**Shigella flexneri M90T proteome after deletion of the virulence regulator virF**

VirF is an AraC-family transcription factor on the Shigella virulence plasmid. It sits at the top of the invasion regulatory cascade: it activates virB, and VirB then switches on the genes for the Mxi-Spa type III secretion system and its Ipa and Osp effectors. Wild-type and virF-deleted Shigella flexneri M90T were grown in LB broth at 37 °C, and whole-cell proteomes were compared.

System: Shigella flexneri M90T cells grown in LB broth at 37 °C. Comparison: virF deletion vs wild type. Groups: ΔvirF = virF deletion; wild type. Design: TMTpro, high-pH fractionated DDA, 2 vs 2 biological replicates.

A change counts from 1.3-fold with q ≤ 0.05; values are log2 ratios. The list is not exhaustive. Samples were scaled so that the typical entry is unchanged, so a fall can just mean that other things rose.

Of 2073 proteins compared, 31 were higher and 110 lower in “ΔvirF” than in “wild type”.

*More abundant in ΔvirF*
bifunctional threonine ammonia-lyase/L-serineammonia-lyase TdcB (tdcB) [QCC34075.1]: +1.1, 2/2 agree; hypothetical protein (EKN05_019250) [QCC33396.1]: +0.9, 2/2 agree; propionate kinase (tdcD) [QCC34077.1]: +0.9, 2/2 agree; outer membrane lipoprotein Slp (slp) [QCC34277.1]: +0.9, 2/2 agree; anaerobic ribonucleoside-triphosphate reductase (nrdD) [QCC33142.1]: +0.8, 2/2 agree; AppA family phytase/histidine-type acidphosphatase (EKN05_011415) [QCC32132.1]: +0.7, 2/2 agree; primosomal protein N' (priA) [QCC33341.1]: +0.7, 2/2 agree; tyrosine-protein kinase (EKN05_011410) [QCC32131.1]: +0.6, 2/2 agree; PTS trehalose transporter subunit IIBC (treB) [QCC33144.1]: +0.6, 2/2 agree; nickel ABC transporter, nickel/metallophoreperiplasmic binding protein (nikA) [QCC33778.1]: +0.6, 2/2 agree; tryptophanase (tnaA) [QCC33502.1]: +0.6, 2/2 agree; alpha,alpha-phosphotrehalase (treC) [QCC33143.1]: +0.6, 2/2 agree; glycine zipper family protein (EKN05_010395) [QCC31974.1]: +0.6, 2/2 agree; cytochrome bd-I ubiquinol oxidase subunit CydA (cydA) [QCC32465.1]: +0.6, 2/2 agree; ribosome modulation factor (EKN05_011565) [QCC32160.1]: +0.5, 2/2 agree; ferredoxin-type protein NapG (napG) [QCC31093.1]: +0.5, 2/2 agree; periplasmic nitrate reductase subunit alpha (napA) [QCC31092.1]: +0.5, 2/2 agree; fumarate reductase subunit FrdC (frdC) [QCC33095.1]: +0.5, 2/2 agree; porin (EKN05_006060) [QCC31325.1]: +0.5, 2/2 agree.
hydrogenase 2 operon protein HybA (hybA) [QCC30440.1]: +0.5, 2/2 agree; Outer membrane porin F (ompF) [A0A4P7TN82]: +0.5, 2/2 agree; nucleoside permease (EKN05_000585) [QCC30456.1]: +0.4, 2/2 agree; anaerobic ribonucleoside-triphosphatereductase-activating protein (nrdG) [QCC33141.1]: +0.4, 2/2 agree; nucleoside-specific channel-forming protein Tsx (EKN05_014690) [QCC32655.1]: +0.4, 2/2 agree; tRNA dihydrouridine synthase DusB (dusB) [QCC33961.1]: +0.4, 2/2 agree; thymidine phosphorylase (deoA) [QCC33012.1]: +0.4, 2/2 agree; hydrogenase 2 large subunit (hybC) [QCC30442.1]: +0.4, 2/2 agree; molybdenum cofactor biosynthesis protein B (moaB) [QCC32327.1]: +0.4, 2/2 agree; deoxyribose-phosphate aldolase (deoC) [QCC33013.1]: +0.4, 2/2 agree; YjjI family glycine radical enzyme (EKN05_016815) [QCC33014.1]: +0.4, 2/2 agree; aspartate carbamoyltransferase (pyrB) [QCC33149.1]: +0.4, 2/2 agree.

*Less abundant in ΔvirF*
Virulence regulon transcriptional activator VirB (EKN05_024800) [QCC34429.1]: -4.7, 2/2 agree; surface presentation of antigens protein SpaK (EKN05_024670) [QCC34405.1]: -4.0, 2/2 agree; hypothetical protein (EKN05_024625) [QCC34396.1]: -3.9, 2/2 agree; type III secretion system needle tip complexprotein IpaD (ipaD) [QCC34426.1]: -3.7, 2/2 agree; type III secretion system needle complex protein (EKN05_024725) [QCC34415.1]: -3.6, 2/2 agree; IpaC/SipC family type III secretion systemeffector (EKN05_024780) [QCC34425.1]: -3.6, 2/2 agree; Virulence protein IcsB (EKN05_024755) [QCC34420.1]: -3.5, 2/2 agree; EKN05_024705 [QCC34412.1]: -3.4, 2/2 agree; type III secretion system effector inositolphosphate phosphatase (EKN05_024745) [QCC34419.1]: -3.3, 2/2 agree; invasin IpaA (EKN05_024790) [QCC34427.1]: -3.3, 2/2 agree; hypothetical protein (EKN05_023925) [QCC34331.1]: -3.1, 2/2 agree; EscC/YscC/HrcC family type III secretion systemouter membrane ring protein (EKN05_024685) [QCC34408.1]: -3.1, 2/2 agree; AraC family invasion system transcriptionalregulator VirF (virF) [QCC34318.1]: -3.0, 2/2 agree; EscV/YscV/HrcV family type III secretion systemexport apparatus protein (EKN05_024675) [QCC34406.1]: -3.0, 2/2 agree.
YopN family type III secretion system gatekeepersubunit (EKN05_024680) [QCC34407.1]: -3.0, 2/2 agree; protein IpgB (EKN05_024765) [QCC34422.1]: -2.9, 2/2 agree; EscJ/YscJ/HrcJ family type III secretion innermembrane ring protein (EKN05_024715) [QCC34413.1]: -2.9, 2/2 agree; surface presentation of antigens protein SpaN (EKN05_024655) [QCC34402.1]: -2.9, 2/2 agree; surface presentation of antigens protein SpaM (spaM) [QCC34403.1]: -2.9, 2/2 agree; omptin family outer membrane protease IcsP (icsP) [QCC34454.1]: -2.9, 2/2 agree; hypothetical protein (EKN05_023985) [QCC34335.1]: -2.8, 2/2 agree; type III secretion apparatus protein OrgA/MxiK (EKN05_024710) [QCC34462.1]: -2.7, 2/2 agree; type III secretion system needle tip complexprotein SipB (sipB) [QCC34424.1]: -2.7, 2/2 agree; type III secretion system effectorphosphothreonine lyase (EKN05_024000) [QCC34336.1]: -2.7, 2/2 agree; hypothetical protein (EKN05_023905) [QCC34452.1]: -2.7, 2/2 agree; type III secretion system chaperone (EKN05_024740) [QCC34418.1]: -2.6, 2/2 agree; FliI/YscN family ATPase (EKN05_024665) [QCC34404.1]: -2.5, 2/2 agree; AraC family transcriptional activator MxiE (mxiE) [QCC34410.1]: -2.4, 2/2 agree.
ShET2/EspL2 family type III secretion systemeffector toxin (EKN05_024005) [QCC34337.1]: -2.3, 2/2 agree; autotransporter outer membrane beta-barreldomain-containing protein (EKN05_024500) [QCC34387.1]: -2.3, 2/2 agree; phosphatase PAP2 family protein (EKN05_024040) [QCC34340.1]: -2.3, 2/2 agree; helix-turn-helix domain-containing protein (EKN05_024690) [QCC34409.1]: -2.3, 2/2 agree; surface presentation of antigens protein SpaO (EKN05_024650) [QCC34401.1]: -2.2, 2/2 agree; type III secretion system translocator chaperoneSicA (sicA) [QCC34423.1]: -2.2, 2/2 agree; chaperone protein IpgA (EKN05_024760) [QCC34421.1]: -2.2, 2/2 agree; hypothetical protein (EKN05_023710) [QCC34308.1]: -2.1, 2/2 agree; EscR/YscR/HrcR family type III secretion systemexport apparatus protein (EKN05_024645) [QCC34400.1]: -2.1, 2/2 agree; serine protease autotransporter toxin SepA (sepA) [QCC34306.1]: -2.1, 2/2 agree; Mxi-Spa secretion machinery protein MxiL (EKN05_024700) [QCC34411.1]: -2.0, 2/2 agree; protein IpgF (EKN05_024735) [QCC34417.1]: -2.0, 2/2 agree; hypothetical protein (EKN05_024840) [QCC34434.1]: -1.9, 2/2 agree; protein MxiG (EKN05_024730) [QCC34416.1]: -1.8, 2/2 agree.
cysteine protease (EKN05_024505) [QCC34388.1]: -1.7, 2/2 agree; EscU/YscU/HrcU family type III secretion systemexport apparatus switch protein (EKN05_024630) [QCC34397.1]: -1.7, 2/2 agree; hypothetical protein (EKN05_023555) [QCC34295.1]: -1.5, 2/2 agree; type III secretion system effector cysteineprotease IpaJ (ipaJ) [QCC34430.1]: -1.4, 2/2 agree; LysR family transcriptional regulator (EKN05_007150) [QCC31476.1]: -1.4, 2/2 agree; heat shock chaperone IbpB (ibpB) [QCC33483.1]: -1.2, 2/2 agree; heat shock chaperone IbpA (ibpA) [QCC33484.1]: -1.1, 2/2 agree; NADP-specific glutamate dehydrogenase (EKN05_008865) [QCC31732.1]: -1.0, 2/2 agree; acetylornithine deacetylase (argE) [QCC33323.1]: -0.8, 2/2 agree; inverse autotransporter invasin YchO (ychO) [QCC31917.1]: -0.8, 2/2 agree; type-F conjugative transfer system pilinacetylase TraX (traX) [QCC34357.1]: -0.8, 2/2 agree; lipopolysaccharide kinase InaA (inaA) [QCC31066.1]: -0.8, 2/2 agree; choline dehydrogenase (betA) [QCC32696.1]: -0.7, 2/2 agree; molecular chaperone HtpG (htpG) [QCC32586.1]: -0.7, 2/2 agree.
ribosome hibernation promoting factor (EKN05_022900) [QCC34009.1]: -0.7, 2/2 agree; transcriptional regulator (EKN05_023520) [QCC34293.1]: -0.7, 2/2 agree; DUF1315 family protein (EKN05_008965) [QCC31745.1]: -0.7, 2/2 agree; RNA 3'-terminal phosphate cyclase (rtcA) [QCC33827.1]: -0.6, 2/2 agree; DUF882 domain-containing protein (EKN05_011725) [QCC32186.1]: -0.6, 2/2 agree; succinate--CoA ligase subunit alpha (sucD) [QCC32462.1]: -0.6, 2/2 agree; peptide antibiotic transporter SbmA (sbmA) [QCC32685.1]: -0.6, 2/2 agree; ANR family transcriptional regulator (EKN05_024195) [QCC34355.1]: -0.6, 2/2 agree; hypothetical protein (EKN05_006460) [QCC31385.1]: -0.6, 2/2 agree; D-amino acid dehydrogenase (EKN05_010280) [QCC31955.1]: -0.6, 2/2 agree; type III secretion system effector OspD3 (ospD3) [QCC34296.1]: -0.6, 2/2 agree; non-heme ferritin-like protein (EKN05_006235) [QCC31353.1]: -0.6, 2/2 agree; PTS maltose transporter subunit IICB (malX) [QCC31587.1]: -0.6, 2/2 agree; integrase (EKN05_001480) [QCC30606.1]: -0.5, 2/2 agree.
lactaldehyde reductase (fucO) [QCC30579.1]: -0.5, 2/2 agree; bifunctional UDP-sugar hydrolase/5'-nucleotidase (EKN05_024485) [QCC34386.1]: -0.5, 2/2 agree; TIGR01620 family protein (EKN05_009515) [QCC31827.1]: -0.5, 2/2 agree; ribonuclease T (EKN05_007745) [QCC31558.1]: -0.5, 2/2 agree; GNAT family N-acetyltransferase (EKN05_023495) [QCC34290.1]: -0.5, 2/2 agree; E3 ubiquitin--protein ligase (EKN05_024115) [QCC34344.1]: -0.5, 2/2 agree; DUF3251 domain-containing protein (EKN05_014685) [QCC32654.1]: -0.5, 2/2 agree; YcjX family protein (EKN05_009520) [QCC31828.1]: -0.5, 2/2 agree; alpha-ketoglutarate permease (kgtP) [QCC30768.1]: -0.5, 2/2 agree; sulfofructose kinase (yihV) [QCC33664.1]: -0.5, 2/2 agree; molecular chaperone DnaK (dnaK) [QCC32982.1]: -0.5, 2/2 agree; ADP-forming succinate--CoA ligase subunit beta (sucC) [QCC32461.1]: -0.5, 2/2 agree; hypothetical protein (EKN05_008440) [QCC31667.1]: -0.5, 2/2 agree; T3SS effector E3 ubiquitin-protein ligaseIpaH7.8 (ipaH7.8) [QCC34301.1]: -0.5, 2/2 agree.
succinate dehydrogenase iron-sulfur subunit (EKN05_013430) [QCC32458.1]: -0.5, 2/2 agree; invasion protein (EKN05_012665) [QCC32342.1]: -0.5, 2/2 agree; T3SS effector E3 ubiquitin-protein ligaseIpaH9.8 (ipaH9.8) [QCC34458.1]: -0.5, 2/2 agree; 2-oxoglutarate dehydrogenase complexdihydrolipoyllysine-residue succinyltransferase (odhB) [QCC32460.1]: -0.5, 2/2 agree; 1,4-alpha-glucan branching enzyme (glgB) [QCC33815.1]: -0.5, 2/2 agree; E3 ubiquitin--protein ligase (EKN05_004935) [QCC31172.1]: -0.5, 2/2 agree; E3 ubiquitin--protein ligase (EKN05_002080) [QCC30702.1]: -0.5, 2/2 agree; type II toxin-antitoxin system RelB/DinJ familyantitoxin (EKN05_024445) [QCC34383.1]: -0.4, 2/2 agree; ATP-dependent chaperone ClpB (clpB) [QCC30763.1]: -0.4, 2/2 agree; multidrug efflux RND transporter permease AcrD (acrD) [QCC30886.1]: -0.4, 2/2 agree; co-chaperone GroES (groES) [QCC33107.1]: -0.4, 2/2 agree; ATP-dependent protease subunit HslV (hslV) [QCC33343.1]: -0.4, 2/2 agree; hypochlorite stress DNA-binding transcriptionalregulator HypT (hypT) [QCC33183.1]: -0.4, 2/2 agree; succinate dehydrogenase flavoprotein subunit (sdhA) [QCC32457.1]: -0.4, 2/2 agree.
chaperonin GroEL (groL) [QCC33106.1]: -0.4, 2/2 agree; carbohydrate transporter (EKN05_024260) [QCC34457.1]: -0.4, 2/2 agree; 5'/3'-nucleotidase SurE (surE) [QCC30685.1]: -0.4, 2/2 agree; Bax inhibitor-1/YccA family protein (EKN05_012560) [QCC32323.1]: -0.4, 2/2 agree; DUF535 domain-containing protein (EKN05_012035) [QCC32234.1]: -0.4, 2/2 agree; HlyD family secretion protein (EKN05_021600) [QCC33769.1]: -0.4, 2/2 agree; aldehyde dehydrogenase PuuC (puuC) [QCC31844.1]: -0.4, 2/2 agree; Fe(2+) transporter permease subunit FeoB (feoB) [QCC33840.1]: -0.4, 2/2 agree; acyl carrier protein (acpP) [QCC32034.1]: -0.4, 2/2 agree; membrane protein FxsA (fxsA) [QCC33108.1]: -0.4, 2/2 agree; NADP-dependent oxaloacetate-decarboxylatingmalate dehydrogenase (EKN05_003280) [QCC30891.1]: -0.4, 2/2 agree; alpha/beta hydrolase (EKN05_009475) [QCC31819.1]: -0.4, 2/2 agree.

VirB and nearly the whole invasion machinery fall many-fold: Spa and Mxi apparatus components, IpaA, IpaC, IpaD, SipB-family proteins, IcsB, IpgB, the MxiE activator and the IcsP protease. Increases are modest and include anaerobic metabolism proteins such as TdcB, TdcD, NrdD and the Nap nitrate reductase.